== Nudt1 Oxidized purine nucleoside triphosphate hydrolase, Mus musculus ==

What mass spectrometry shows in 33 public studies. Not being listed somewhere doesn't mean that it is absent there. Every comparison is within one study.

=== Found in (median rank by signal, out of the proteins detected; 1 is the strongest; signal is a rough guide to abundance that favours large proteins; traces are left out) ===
- Hepa 1-6 cells; rank 2700 of 7800 (1 study)
- mini-oocytes; rank 3400 of 6000 (1 study)
- Th2 cells; rank 3800 of 7200 (1 study)
- B16-F10 cells; rank 3900 of 7400 (1 study)
- CD8+ T cells; rank 4000 of 6800 (1 study)
- embryonic stem cells; rank 4000 of 6400 (4 studies, 2300 to 4500)
- liver; rank 4300 of 7200 (4 studies, 4200 to 5000)
- small cell lung cancer cells; rank 3900 of 5700 (1 study)
- BV-2 cells; rank 5100 of 8100 (1 study)
- spinal cord stem cell cultures; rank 5300 of 7700 (1 study)
- hepatoma cells; rank 5900 of 8600 (1 study)
- IMG microglial cells; rank 5800 of 8300 (1 study)

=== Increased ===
- primary B cells from mouse lymph nodes | activated vs naive | quantified only in Activated control (n=3)
- B cells purified from lymph nodes of adult C57BL/6 mice | anti-IgM + anti-CD40 (40 h) vs naive | quantified only in IgM + CD40 (n=3)
- B cells purified from lymph nodes of adult C57BL/6 mice | anti-IgM + anti-CD40 + IL-4 (40 h) vs naive | quantified only in IgM + CD40 + IL-4 (n=3)
- primary CD4+ T cells from mice transduced with an empty vector | CD3/CD28 activation for 24 h vs non-stimulated, empty vector | 1.9× (n=4)
- primary CD4+ T cells from mice transduced with an empty vector | CD3/CD28 activation for 48 h vs non-stimulated, empty vector | 2.4× (n=4)
- CD8+ T cells from wild-type mice | CD3/CD28 stimulation for 48 h vs not stimulated, Foxk1 knockout | 10× (n=4)
- mouse embryonic stem cells (E14TG2a) differentiated towards epiblast-like cells | 24 h of epiblast-like cell induction vs untreated | 2× (n=4)
- mouse embryonic stem cells (E14TG2a) differentiated towards epiblast-like cells | 48 h of epiblast-like cell induction vs untreated | 1.8× (n=4)
- mouse embryonic stem cells (E14TG2a) differentiated towards epiblast-like cells | 72 h of epiblast-like cell induction vs untreated | 2.4× (n=4)
- immortalized bone-marrow-derived macrophages from mice | Pam3CSK4 priming then transfected Kdo2-lipid A vs untreated | quantified only in Primed + Kdo2 (n=3)
- liver of mice | liver-specific Lonp1 knockout vs wild type | 6.6× (n=3)
- liver of mice | high-fat diet vs normal chow diet | 1.5× (n=8)
- oocytes isolated from mouse ovaries | postnatal day 10 vs day 5 | 1.8× (n=6)
- back skin of adult mice | imiquimod with vehicle gel vs vehicle gel only | 5× (n=6)

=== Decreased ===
- primary B cells from mouse lymph nodes | MYCi361 vs untreated, both activated | 2.6× (n=3)
- mouse Ba/F3 pro-B cells expressing JAK2 V617F | Ybx1 shRNA knockdown vs non-targeting shRNA | 2.1× (n=4)
- membrane fraction of bone marrow cells from INR leukemic mice co-cultured with bone marrow endothelial cells | Compound 27 Elovl1 inhibitor (7 days) vs vehicle | 2.5× (n=3)
- C2C12 mouse myotubes | T-cadherin siRNA vs control siRNA | 1.9× (n=4)
- mouse EPP2 pancreatic cancer cells with doxycycline-induced Cas9 | Elp3 knockout vs control, both with 50 nM rapamycin | 1.6× (n=5)
- livers of adult female mice after 24 h fasting | hepatocyte Tsc1 knockout vs wild type | 1.4× (n=4)
- livers of adult female mice after 24 h fasting | hepatocyte Tsc1 knockout with RagA GTP vs wild type | 1.7× (n=4)
- allograft tumors of mouse melanoma cells grown in C57BL/6 mice | Ndufs4 knockout vs non-targeting control | 1.4× (n=4)
- back skin of adult mice | cligosiban vs vehicle gel, both with imiquimod | 1.6× (n=6)